## Skatole

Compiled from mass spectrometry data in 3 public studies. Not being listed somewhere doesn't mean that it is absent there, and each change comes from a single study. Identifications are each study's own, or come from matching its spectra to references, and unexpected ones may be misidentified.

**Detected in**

• blood plasma (Homo sapiens) | 1 study
• bone marrow (Mus musculus) | 1 study
• blood serum (Mus musculus) | 1 study